Proteome of human U251-MG and U343 glioblastoma cell lines, BAG3 knockout and parental cells combined (rows 1–343 of 7204)

Two human glioblastoma cell lines, U251-MG and U343, were grown to confluence as parental cells and as CRISPR/Cas9-generated BAG3 knockouts, then lysed whole for proteome profiling. BAG3 is a co-chaperone that binds HSP70 and takes part in protein quality control, autophagy and cytoskeletal regulation, and it is often overexpressed in aggressive tumours. This page combines all of these cultures, so it describes what these glioblastoma cells contain in general rather than the effect of losing BAG3.

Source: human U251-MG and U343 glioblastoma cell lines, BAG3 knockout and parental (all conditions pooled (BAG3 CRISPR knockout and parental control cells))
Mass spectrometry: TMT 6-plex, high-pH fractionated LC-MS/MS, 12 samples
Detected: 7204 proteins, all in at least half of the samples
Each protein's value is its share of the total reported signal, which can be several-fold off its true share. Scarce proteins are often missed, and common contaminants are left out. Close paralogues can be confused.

| symbol | protein | abundance (%) |
| --- | --- | --- |
| AHNAK | Neuroblast differentiation-associated protein AHNAK | 0.66 |
| MYH9 | Myosin-9 | 0.52 |
| PLEC | Plectin | 0.48 |
| FLNA | Filamin-A | 0.48 |
| PRKDC | DNA-dependent protein kinase catalytic subunit | 0.43 |
| DYNC1H1 | Cytoplasmic dynein 1 heavy chain 1 | 0.41 |
| PKM | Pyruvate kinase PKM | 0.37 |
| HSPD1 | 60 kDa heat shock protein, mitochondrial | 0.36 |
| EEF2 | Elongation factor 2 | 0.34 |
| GAPDH | Glyceraldehyde-3-phosphate dehydrogenase | 0.3 |
| TKT | Transketolase | 0.29 |
| ANXA2/ANXA2P2 | Annexin A2 | 0.29 |
| FASN | Fatty acid synthase | 0.28 |
| ENO1 | Alpha-enolase | 0.27 |
| VIM | Vimentin | 0.24 |
| HSP90B1 | Endoplasmin | 0.23 |
| LMNA | Prelamin-A/C | 0.22 |
| MACF1 | Microtubule-actin cross-linking factor 1, isoforms 1/2/3/4/5 | 0.22 |
| CLTC | Clathrin heavy chain 1 | 0.22 |
| HSPA8 | Heat shock cognate 71 kDa protein | 0.21 |
| ACTN4 | Alpha-actinin-4 | 0.21 |
| MAP1B | Microtubule-associated protein 1B | 0.21 |
| SPTAN1 | Spectrin alpha chain, non-erythrocytic 1 | 0.21 |
| TLN1 | Talin-1 | 0.21 |
| ANXA5 | Annexin A5 | 0.21 |
| IQGAP1 | Ras GTPase-activating-like protein IQGAP1 | 0.2 |
| PARP1 | Poly [ADP-ribose] polymerase 1 | 0.19 |
| VCP | Transitional endoplasmic reticulum ATPase | 0.19 |
| VCL | Vinculin | 0.19 |
| NCL | Nucleolin | 0.19 |
| HSPA5 | Endoplasmic reticulum chaperone BiP | 0.19 |
| PGK1 | Phosphoglycerate kinase 1 | 0.19 |
| STIP1 | Stress-induced-phosphoprotein 1 | 0.18 |
| HNRNPU | Heterogeneous nuclear ribonucleoprotein U | 0.18 |
| HSPA9 | Stress-70 protein, mitochondrial | 0.18 |
| P4HB | Protein disulfide-isomerase | 0.18 |
| ANXA1 | Annexin A1 | 0.18 |
| EEF1A1/EEF1A1P5 | Elongation factor 1-alpha 1 | 0.17 |
| PDIA4 | Protein disulfide-isomerase A4 | 0.17 |
| RRBP1 | Ribosome-binding protein 1 | 0.17 |
| KTN1 | Kinectin | 0.17 |
| GCN1 | Stalled ribosome sensor GCN1 | 0.17 |
| HSP90AB1 | Heat shock protein HSP 90-beta | 0.16 |
| HSP90AA1 | Heat shock protein HSP 90-alpha | 0.16 |
| UBA1 | Ubiquitin-like modifier-activating enzyme 1 | 0.16 |
| EPRS1 | Bifunctional glutamate/proline--tRNA ligase | 0.16 |
| LRPPRC | Leucine-rich PPR motif-containing protein, mitochondrial | 0.16 |
| TPR | Nucleoprotein TPR | 0.16 |
| HNRNPA2B1 | Heterogeneous nuclear ribonucleoproteins A2/B1 | 0.16 |
| HSPA4 | Heat shock 70 kDa protein 4 | 0.16 |
| LDHB | L-lactate dehydrogenase B chain | 0.15 |
| CKAP5 | Cytoskeleton-associated protein 5 | 0.15 |
| MYOF | Myoferlin | 0.15 |
| ILF3 | Interleukin enhancer-binding factor 3 | 0.15 |
| LMNB1 | Lamin-B1 | 0.14 |
| SPTBN1 | Spectrin beta chain, non-erythrocytic 1 | 0.14 |
| MSN | Moesin | 0.14 |
| MYH10 | Myosin-10 | 0.14 |
| CANX | Calnexin | 0.14 |
| PDIA3 | Protein disulfide-isomerase A3 | 0.14 |
| PPIA | Peptidyl-prolyl cis-trans isomerase A | 0.14 |
| DHX9 | ATP-dependent RNA helicase A | 0.14 |
| H4C1 | Histone H4 | 0.14 |
| EIF4G1 | Eukaryotic translation initiation factor 4 gamma 1 | 0.14 |
| RPL3 | Large ribosomal subunit protein uL3 | 0.14 |
| YWHAE | 14-3-3 protein epsilon | 0.13 |
| HNRNPM | Heterogeneous nuclear ribonucleoprotein M | 0.13 |
| SNRNP200 | U5 small nuclear ribonucleoprotein 200 kDa helicase | 0.13 |
| PRPF8 | Pre-mRNA-processing-splicing factor 8 | 0.13 |
| GFAP | Glial fibrillary acidic protein | 0.13 |
| ATP5F1A | ATP synthase F(1) complex subunit alpha, mitochondrial | 0.13 |
| ALDOA | Fructose-bisphosphate aldolase A | 0.13 |
| CALR | Calreticulin | 0.13 |
| FLNB | Filamin-B | 0.12 |
| HNRNPK | Heterogeneous nuclear ribonucleoprotein K | 0.12 |
| RPS3A | Small ribosomal subunit protein eS1 | 0.12 |
| CCT5 | T-complex protein 1 subunit epsilon | 0.12 |
| COPA | Coatomer subunit alpha | 0.12 |
| MAP4 | Microtubule-associated protein 4 | 0.12 |
| HYOU1 | Hypoxia up-regulated protein 1 | 0.12 |
| XRCC6 | X-ray repair cross-complementing protein 6 | 0.12 |
| TPI1 | Triosephosphate isomerase | 0.12 |
| CCT3 | T-complex protein 1 subunit gamma | 0.12 |
| TCP1 | T-complex protein 1 subunit alpha | 0.12 |
| PRDX1 | Peroxiredoxin-1 | 0.11 |
| CCT8 | T-complex protein 1 subunit theta | 0.11 |
| AARS1 | Alanine--tRNA ligase, cytoplasmic | 0.11 |
| SYNE2 | Nesprin-2 | 0.11 |
| EEF1G | Elongation factor 1-gamma | 0.11 |
| IPO5 | Importin-5 | 0.11 |
| DDB1 | DNA damage-binding protein 1 | 0.11 |
| HNRNPC | Heterogeneous nuclear ribonucleoproteins C1/C2 | 0.11 |
| HADHA | Trifunctional enzyme subunit alpha, mitochondrial | 0.11 |
| PGD | 6-phosphogluconate dehydrogenase, decarboxylating | 0.11 |
| ATP5F1B | ATP synthase F(1) complex subunit beta, mitochondrial | 0.11 |
| NUMA1 | Nuclear mitotic apparatus protein 1 | 0.11 |
| CAND1 | Cullin-associated NEDD8-dissociated protein 1 | 0.11 |
| RPS3 | Small ribosomal subunit protein uS3 | 0.11 |
| XRCC5 | X-ray repair cross-complementing protein 5 | 0.1 |
| SERPINH1 | Serpin H1 | 0.1 |
| CKAP4 | Cytoskeleton-associated protein 4 | 0.1 |
| CALD1 | Caldesmon | 0.1 |
| HUWE1 | E3 ubiquitin-protein ligase HUWE1 | 0.1 |
| EIF3A | Eukaryotic translation initiation factor 3 subunit A | 0.1 |
| EZR | Ezrin | 0.1 |
| MDH2 | Malate dehydrogenase, mitochondrial | 0.1 |
| ACLY | ATP-citrate synthase | 0.1 |
| CCT7 | T-complex protein 1 subunit eta | 0.1 |
| HDLBP | Vigilin | 0.1 |
| CCT2 | T-complex protein 1 subunit beta | 0.1 |
| YWHAZ | 14-3-3 protein zeta/delta | 0.099 |
| HSPB1 | Heat shock protein beta-1 | 0.099 |
| MKI67 | Proliferation marker protein Ki-67 | 0.098 |
| HNRNPA1/HNRNPA1L2 | Heterogeneous nuclear ribonucleoprotein A1 | 0.098 |
| PYGB | Glycogen phosphorylase, brain form | 0.098 |
| RPL4 | Large ribosomal subunit protein uL4 | 0.098 |
| GANAB | Neutral alpha-glucosidase AB | 0.097 |
| ATP1A1 | Sodium/potassium-transporting ATPase subunit alpha-1 | 0.097 |
| G6PD | Glucose-6-phosphate 1-dehydrogenase | 0.097 |
| HSPH1 | Heat shock protein 105 kDa | 0.096 |
| CENPF | Centromere protein F | 0.096 |
| NONO | Non-POU domain-containing octamer-binding protein | 0.095 |
| MTHFD1 | C-1-tetrahydrofolate synthase, cytoplasmic | 0.095 |
| SND1 | Staphylococcal nuclease domain-containing protein 1 | 0.095 |
| YARS1 | Tyrosine--tRNA ligase, cytoplasmic | 0.094 |
| CSE1L | Exportin-2 | 0.094 |
| CCT4 | T-complex protein 1 subunit delta | 0.093 |
| PRDX6 | Peroxiredoxin-6 | 0.093 |
| FKBP4 | Peptidyl-prolyl cis-trans isomerase FKBP4 | 0.093 |
| KPNB1 | Importin subunit beta-1 | 0.092 |
| LARS1 | Leucine--tRNA ligase, cytoplasmic | 0.091 |
| EEA1 | Early endosome antigen 1 | 0.091 |
| GOT2 | Aspartate aminotransferase, mitochondrial | 0.091 |
| GPI | Glucose-6-phosphate isomerase | 0.091 |
| TAGLN2 | Transgelin-2 | 0.091 |
| SMC1A | Structural maintenance of chromosomes protein 1A | 0.09 |
| SSB | Lupus La protein | 0.09 |
| SMC3 | Structural maintenance of chromosomes protein 3 | 0.09 |
| DDX5 | Probable ATP-dependent RNA helicase DDX5 | 0.09 |
| NNT | NAD(P) transhydrogenase, mitochondrial | 0.089 |
| BCAP31 | B-cell receptor-associated protein 31 | 0.089 |
| LGALS1 | Galectin-1 | 0.089 |
| LMNB2 | Lamin-B2 | 0.089 |
| UTRN | Utrophin | 0.089 |
| TUFM | Elongation factor Tu, mitochondrial | 0.088 |
| CKB | Creatine kinase B-type | 0.088 |
| NPM1 | Nucleophosmin | 0.088 |
| ADAR | Double-stranded RNA-specific adenosine deaminase | 0.088 |
| DNMT1 | DNA (cytosine-5)-methyltransferase 1 | 0.087 |
| DPYSL3 | Dihydropyrimidinase-related protein 3 | 0.087 |
| SFPQ | Splicing factor, proline- and glutamine-rich | 0.086 |
| GART | Trifunctional purine biosynthetic protein adenosine-3 | 0.086 |
| HSPA1B/HSPA1A | Heat shock 70 kDa protein 1B | 0.086 |
| HK1 | Hexokinase-1 | 0.086 |
| MATR3 | Matrin-3 | 0.085 |
| DST | Dystonin | 0.085 |
| ACO2 | Aconitate hydratase, mitochondrial | 0.085 |
| HSPA4L | Heat shock 70 kDa protein 4L | 0.084 |
| VARS1 | Valine--tRNA ligase | 0.084 |
| PA2G4 | Proliferation-associated protein 2G4 | 0.084 |
| GARS1 | Glycine--tRNA ligase | 0.083 |
| IMMT | MICOS complex subunit MIC60 | 0.083 |
| SMC4 | Structural maintenance of chromosomes protein 4 | 0.083 |
| CAP1 | Adenylyl cyclase-associated protein 1 | 0.083 |
| WDR1 | WD repeat-containing protein 1 | 0.082 |
| CSDE1 | Cold shock domain-containing protein E1 | 0.081 |
| RPLP0/RPLP0P6 | Large ribosomal subunit protein uL10 | 0.081 |
| TCOF1 | Treacle protein | 0.081 |
| CTNNA1 | Catenin alpha-1 | 0.08 |
| CCT6A | T-complex protein 1 subunit zeta | 0.08 |
| TRAP1 | Heat shock protein 75 kDa, mitochondrial | 0.08 |
| TOP2A | DNA topoisomerase 2-alpha | 0.08 |
| ATP2A2 | Sarcoplasmic/endoplasmic reticulum calcium ATPase 2 | 0.08 |
| DHX15 | ATP-dependent RNA helicase DHX15 | 0.08 |
| SMC2 | Structural maintenance of chromosomes protein 2 | 0.079 |
| GTF2I | General transcription factor II-I | 0.079 |
| NES | Nestin | 0.079 |
| RPN1 | Dolichyl-diphosphooligosaccharide--protein glycosyltransferase subunit 1 | 0.079 |
| UBR4 | E3 ubiquitin-protein ligase UBR4 | 0.078 |
| MCM4 | DNA replication licensing factor MCM4 | 0.078 |
| RANBP2 | E3 SUMO-protein ligase RanBP2 | 0.078 |
| XPO1 | Exportin-1 | 0.077 |
| PSMD3 | 26S proteasome non-ATPase regulatory subunit 3 | 0.077 |
| ACTN1 | Alpha-actinin-1 | 0.077 |
| TRIM28 | Transcription intermediary factor 1-beta | 0.077 |
| VDAC1 | Non-selective voltage-gated ion channel VDAC1 | 0.077 |
| EIF5B | Eukaryotic translation initiation factor 5B | 0.077 |
| ADH5 | Alcohol dehydrogenase class-3 | 0.077 |
| AHNAK2 | Protein AHNAK2 | 0.077 |
| RACK1 | Small ribosomal subunit protein RACK1 | 0.076 |
| NQO1 | NAD(P)H dehydrogenase [quinone] 1 | 0.076 |
| DDX17 | Probable ATP-dependent RNA helicase DDX17 | 0.076 |
| FH | Fumarate hydratase, mitochondrial | 0.076 |
| SERBP1 | SERPINE1 mRNA-binding protein 1 | 0.076 |
| PPIB | Peptidyl-prolyl cis-trans isomerase B | 0.076 |
| SUPT16H | FACT complex subunit SPT16 | 0.076 |
| ALDH18A1 | Delta-1-pyrroline-5-carboxylate synthase | 0.076 |
| EFTUD2 | 116 kDa U5 small nuclear ribonucleoprotein component | 0.076 |
| DDX1 | ATP-dependent RNA helicase DDX1 | 0.076 |
| SF3B2 | Splicing factor 3B subunit 2 | 0.075 |
| MCM5 | DNA replication licensing factor MCM5 | 0.075 |
| PYGL | Glycogen phosphorylase, liver form | 0.074 |
| PSMD1 | 26S proteasome non-ATPase regulatory subunit 1 | 0.074 |
| COPB1 | Coatomer subunit beta | 0.074 |
| IARS1 | Isoleucine--tRNA ligase, cytoplasmic | 0.074 |
| BAZ1B | Tyrosine-protein kinase BAZ1B | 0.074 |
| TARS1 | Threonine--tRNA ligase 1, cytoplasmic | 0.073 |
| PDCD6IP | Programmed cell death 6-interacting protein | 0.073 |
| HNRNPD | Heterogeneous nuclear ribonucleoprotein D0 | 0.073 |
| RPL7 | Large ribosomal subunit protein uL30 | 0.073 |
| PARK7 | Parkinson disease protein 7 | 0.073 |
| SMCHD1 | Structural maintenance of chromosomes flexible hinge domain-containing protein 1 | 0.073 |
| MCM2 | DNA replication licensing factor MCM2 | 0.072 |
| RARS1 | Arginine--tRNA ligase, cytoplasmic | 0.072 |
| GOLGA4 | Golgin subfamily A member 4 | 0.072 |
| ANXA6 | Annexin A6 | 0.072 |
| RPS6 | Small ribosomal subunit protein eS6 | 0.071 |
| USP7 | Ubiquitin carboxyl-terminal hydrolase 7 | 0.071 |
| CHD4 | Chromodomain-helicase-DNA-binding protein 4 | 0.071 |
| PRMT1 | Protein arginine N-methyltransferase 1 | 0.071 |
| ACAT1 | Acetyl-CoA acetyltransferase, mitochondrial | 0.07 |
| ECPAS | Proteasome adapter and scaffold protein ECM29 | 0.07 |
| PSMD2 | 26S proteasome non-ATPase regulatory subunit 2 | 0.069 |
| GOLGB1 | Golgin subfamily B member 1 | 0.069 |
| NPEPPS | Puromycin-sensitive aminopeptidase | 0.069 |
| GDI2 | Rab GDP dissociation inhibitor beta | 0.069 |
| OLA1 | Obg-like ATPase 1 | 0.068 |
| RAD50 | DNA repair protein RAD50 | 0.068 |
| MCM6 | DNA replication licensing factor MCM6 | 0.068 |
| EIF4G2 | Eukaryotic translation initiation factor 4 gamma 2 | 0.068 |
| HMGB1/HMGB1P1 | High mobility group protein B1 | 0.068 |
| TOP2B | DNA topoisomerase 2-beta | 0.068 |
| MCM3 | DNA replication licensing factor MCM3 | 0.068 |
| GMPS | GMP synthase [glutamine-hydrolyzing] | 0.068 |
| PSMA1 | Proteasome subunit alpha type-1 | 0.068 |
| RPS2 | Small ribosomal subunit protein uS5 | 0.067 |
| TPT1 | Translationally-controlled tumor protein | 0.067 |
| RAN | GTP-binding nuclear protein Ran | 0.067 |
| RPL8 | Large ribosomal subunit protein uL2 | 0.067 |
| RPL10A | Large ribosomal subunit protein uL1 | 0.067 |
| KARS1 | Lysine--tRNA ligase | 0.067 |
| LDHA | L-lactate dehydrogenase A chain | 0.067 |
| S100A6 | Protein S100-A6 | 0.067 |
| HNRNPR | Heterogeneous nuclear ribonucleoprotein R | 0.066 |
| PHB2 | Prohibitin-2 | 0.066 |
| RPL5 | Large ribosomal subunit protein uL18 | 0.066 |
| UGGT1 | UDP-glucose:glycoprotein glucosyltransferase 1 | 0.066 |
| SLC25A3 | Solute carrier family 25 member 3 | 0.066 |
| RPS9 | Small ribosomal subunit protein uS4 | 0.065 |
| SHMT2 | Serine hydroxymethyltransferase, mitochondrial | 0.065 |
| HADHB | Trifunctional enzyme subunit beta, mitochondrial | 0.065 |
| EPHX1 | Epoxide hydrolase 1 | 0.065 |
| EIF3B | Eukaryotic translation initiation factor 3 subunit B | 0.065 |
| NASP | Nuclear autoantigenic sperm protein | 0.065 |
| FUBP1 | Far upstream element-binding protein 1 | 0.065 |
| DARS1 | Aspartate--tRNA ligase, cytoplasmic | 0.064 |
| RPL23A | Large ribosomal subunit protein uL23 | 0.064 |
| HSPE1 | 10 kDa heat shock protein, mitochondrial | 0.064 |
| GSTP1 | Glutathione S-transferase P | 0.064 |
| RPL7A | Large ribosomal subunit protein eL8 | 0.064 |
| NUDC | Nuclear migration protein nudC | 0.064 |
| DDX46 | Probable ATP-dependent RNA helicase DDX46 | 0.064 |
| COPB2 | Coatomer subunit beta' | 0.064 |
| ABCF2 | ATP-binding cassette sub-family F member 2 | 0.064 |
| PSMC1 | 26S proteasome regulatory subunit 4 | 0.064 |
| PSMC2 | 26S proteasome regulatory subunit 7 | 0.063 |
| GFPT1 | Glutamine--fructose-6-phosphate aminotransferase [isomerizing] 1 | 0.063 |
| RPSA | Small ribosomal subunit protein uS2 | 0.063 |
| SYNCRIP | Heterogeneous nuclear ribonucleoprotein Q | 0.063 |
| DHX30 | ATP-dependent RNA helicase DHX30 | 0.063 |
| MDH1 | Malate dehydrogenase, cytoplasmic | 0.063 |
| PPA1 | Inorganic pyrophosphatase | 0.063 |
| AHCY | Adenosylhomocysteinase | 0.062 |
| SF3B3 | Splicing factor 3B subunit 3 | 0.062 |
| SF3B1 | Splicing factor 3B subunit 1 | 0.062 |
| PGM1 | Phosphoglucomutase-1 | 0.062 |
| MCM7 | DNA replication licensing factor MCM7 | 0.062 |
| NCAPD2 | Condensin complex subunit 1 | 0.062 |
| OPA1 | Dynamin-like GTPase OPA1, mitochondrial | 0.062 |
| CACYBP | Calcyclin-binding protein | 0.062 |
| PTBP1 | Polypyrimidine tract-binding protein 1 | 0.061 |
| CNOT1 | CCR4-NOT transcription complex subunit 1 | 0.061 |
| HNRNPUL2 | Heterogeneous nuclear ribonucleoprotein U-like protein 2 | 0.061 |
| CARS1 | Cysteine--tRNA ligase, cytoplasmic | 0.061 |
| PRRC2C | Protein PRRC2C | 0.061 |
| GPD2 | Glycerol-3-phosphate dehydrogenase, mitochondrial | 0.061 |
| TALDO1 | Transaldolase | 0.061 |
| SRRT | Serrate RNA effector molecule homolog | 0.061 |
| DIAPH1 | Protein diaphanous homolog 1 | 0.061 |
| FSCN1 | Fascin | 0.06 |
| POR | NADPH--cytochrome P450 reductase | 0.06 |
| TOP1 | DNA topoisomerase 1 | 0.06 |
| IPO7 | Importin-7 | 0.06 |
| UPF1 | Regulator of nonsense transcripts 1 | 0.06 |
| PFN1 | Profilin-1 | 0.06 |
| HSD17B4 | Peroxisomal multifunctional enzyme type 2 | 0.06 |
| RPL6 | Large ribosomal subunit protein eL6 | 0.06 |
| HNRNPL | Heterogeneous nuclear ribonucleoprotein L | 0.059 |
| PCNA | Proliferating cell nuclear antigen | 0.059 |
| S100A10 | Protein S100-A10 | 0.059 |
| EIF5A/EIF5AL1 | Eukaryotic translation initiation factor 5A-1 | 0.059 |
| SRP72 | Signal recognition particle subunit SRP72 | 0.059 |
| EIF3C/EIF3CL | Eukaryotic translation initiation factor 3 subunit C | 0.059 |
| IDH2 | Isocitrate dehydrogenase [NADP], mitochondrial | 0.059 |
| RPS7 | Small ribosomal subunit protein eS7 | 0.059 |
| RDX | Radixin | 0.058 |
| HNRNPA3 | Heterogeneous nuclear ribonucleoprotein A3 | 0.058 |
| SOD1 | Superoxide dismutase [Cu-Zn] | 0.058 |
| PSIP1 | PC4 and SFRS1-interacting protein | 0.058 |
| UBA6 | Ubiquitin-like modifier-activating enzyme 6 | 0.058 |
| AKR1A1 | Aldo-keto reductase family 1 member A1 | 0.058 |
| RUVBL2 | RuvB-like 2 | 0.058 |
| QARS1 | Glutamine--tRNA ligase | 0.058 |
| NUP93 | Nuclear pore complex protein Nup93 | 0.058 |
| ILF2 | Interleukin enhancer-binding factor 2 | 0.058 |
| ROCK2 | Rho-associated protein kinase 2 | 0.058 |
| VPS13C | Intermembrane lipid transfer protein VPS13C | 0.057 |
| CORO1C | Coronin-1C | 0.057 |
| KHSRP | Far upstream element-binding protein 2 | 0.057 |
| PSME1 | Proteasome activator complex subunit 1 | 0.057 |
| UGP2 | UTP--glucose-1-phosphate uridylyltransferase | 0.057 |
| SARS1 | Serine--tRNA ligase, cytoplasmic | 0.057 |
| YWHAG | 14-3-3 protein gamma | 0.057 |
| PDS5B | Sister chromatid cohesion protein PDS5 homolog B | 0.057 |
| PRDX2 | Peroxiredoxin-2 | 0.056 |
| NAA15 | N-alpha-acetyltransferase 15, NatA auxiliary subunit | 0.056 |
| PSMA7 | Proteasome subunit alpha type-7 | 0.056 |
| ASNS | Asparagine synthetase [glutamine-hydrolyzing] | 0.056 |
| KIF5B | Kinesin-1 heavy chain | 0.056 |
| EIF4A1 | Eukaryotic initiation factor 4A-I | 0.056 |
| NCKAP1 | Nck-associated protein 1 | 0.056 |
| PPM1G | Protein phosphatase 1G | 0.056 |
| LETM1 | Mitochondrial proton/calcium exchanger protein | 0.056 |
| CAPRIN1 | Caprin-1 | 0.055 |
| SDHA | Succinate dehydrogenase [ubiquinone] flavoprotein subunit, mitochondrial | 0.055 |
| USO1 | General vesicular transport factor p115 | 0.055 |
| CAST | Calpastatin | 0.055 |
| TXNRD1 | Thioredoxin reductase 1, cytoplasmic | 0.055 |
| CAD | Multifunctional protein CAD | 0.054 |
| CALU | Calumenin | 0.054 |
| STAT3 | Signal transducer and activator of transcription 3 | 0.054 |
| MYO1C | Unconventional myosin-Ic | 0.054 |
| DLD | Dihydrolipoyl dehydrogenase, mitochondrial | 0.054 |

Large cytoskeletal and scaffold proteins such as AHNAK, myosin-9, plectin and filamin-A rank highest, followed by glycolytic enzymes (pyruvate kinase, GAPDH, alpha-enolase) and heat shock chaperones of the cytosol, ER and mitochondria. Vimentin's high rank fits the mesenchymal character of glioblastoma lines. Because the reporter signal for each protein sums over its peptides, very large proteins tend to rank higher than their molar amount alone would place them. The 12 replicates are repeat cultures derived from just two cell lines, so they capture culture-to-culture variation rather than differences between independent tumours.